**UTP--glucose-1-phosphate uridylyltransferase (ZEAMMB73_Zm00001d021421) in Zea mays**

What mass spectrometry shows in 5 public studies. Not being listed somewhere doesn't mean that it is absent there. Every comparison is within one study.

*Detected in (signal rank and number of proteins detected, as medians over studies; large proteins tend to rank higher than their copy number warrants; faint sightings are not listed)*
root (Zea mays with Herbaspirillum seropedicae) | rank 42 of 1000 (1 study)
leaf | rank 140 of 1700 (1 study)
callus | rank 240 of 1400 (1 study)
embryo | rank 290 of 1700 (1 study)
leaf (Zea mays with Bipolaris maydis) | rank 280 of 680 (1 study)
root | rank 740 of 2200 (1 study)

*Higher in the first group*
mature embryo vs immature embryo, in mature zygotic embryos of maize Tuxpeño VS-535 vs immature zygotic embryos of maize Tuxpeño VS-535: 1.7-fold (n=3)
water stress vs well-watered, in leaves of drought-sensitive popcorn inbred line L61 (Zea mays var. everta): 1.6-fold (n=3)